**Saccharomyces cerevisiae Obg-like ATPase homolog (YLF2)**

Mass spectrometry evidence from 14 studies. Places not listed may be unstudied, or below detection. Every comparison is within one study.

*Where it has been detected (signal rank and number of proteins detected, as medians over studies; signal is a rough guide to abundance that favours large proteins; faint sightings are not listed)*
- cultured cells | #2400 of 3900 (8 studies, middle half 2100 to 2800)

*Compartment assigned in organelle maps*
- mitochondrion | yeast cells

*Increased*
- oleate vs glucose as carbon source [whole cells of Saccharomyces cerevisiae strain BY4741]: 1.6x (n=4)

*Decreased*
- tunicamycin (4 h) vs untreated [wild-type Saccharomyces cerevisiae cells grown in SCD medium]: 1.5x (n=4)
- tunicamycin (2 h) vs untreated [wild-type Saccharomyces cerevisiae cells grown in SCD medium]: 1.6x (n=4)
- nitrogen limitation (C/N 50) vs carbon limitation [Saccharomyces cerevisiae chemostat cultures at dilution rate 0.2 per hour]: 1.5x (n=2)
- prior heat shock vs no heat shock, 1 h glucose starvation [haploid Saccharomyces cerevisiae cells grown in SCD medium]: 2.8x (n=4)

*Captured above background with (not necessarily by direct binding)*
- HA-PUB1 mutant N pull-down vs background control pull-down [anti-HA pull-downs from Saccharomyces cerevisiae cell lysates]: quantified only in PUB1 mutant N (n=5)